Title: Flagellar protein FliO (fliO), Pseudomonas aeruginosa [Q51467]

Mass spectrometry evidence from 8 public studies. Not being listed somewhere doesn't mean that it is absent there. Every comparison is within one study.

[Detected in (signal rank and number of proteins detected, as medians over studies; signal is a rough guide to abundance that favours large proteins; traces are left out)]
- cultured cells (Pseudomonas aeruginosa with Pseudomonas phage WCHPA-P1)	no. 1200 of 3400 (1 study)
- cultured cells	no. 2200 of 3800 (4 studies, 1300 to 2600)
- cultured cells (Pseudomonas aeruginosa with Pseudomonas phage phiKZ)	no. 2200 of 3300 (1 study)

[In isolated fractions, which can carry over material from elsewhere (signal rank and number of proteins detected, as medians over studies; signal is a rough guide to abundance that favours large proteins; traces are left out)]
- cultured cells, membranes	no. 740 of 3600 (1 study)

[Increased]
- Pseudomonas aeruginosa clinical isolate LESB58 grown in cation-adjusted Mueller-Hinton broth | carbenicillin (4 h) vs untreated 4 h control | 2.7x (n=4)
- Pseudomonas aeruginosa cultured in LB medium to early stationary phase | oxaborole-resistant mutant 5 vs wild type | 1.6x (n=4)
- Pseudomonas aeruginosa cultured in LB medium to early stationary phase | oxaborole-resistant mutant 7 vs wild type | 1.7x (n=4)
- Pseudomonas aeruginosa cultured in LB medium to early stationary phase | oxaborole-resistant mutant 10 vs wild type | 2.2x (n=4)
- Pseudomonas aeruginosa cultured in LB medium to early stationary phase | oxaborole-resistant mutant 11 vs wild type | 2.2x (n=4)

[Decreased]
- Pseudomonas aeruginosa UCBPP-PA14 cells in MOPS minimal medium | 24 h carbon starvation (after nitrogen starvation) vs 48 h nitrogen starvation | 1.8x (n=4)
- Pseudomonas aeruginosa UCBPP-PA14 cells in MOPS minimal medium | nutrient-replete growth vs 48 h nitrogen starvation | 3.2x (n=4)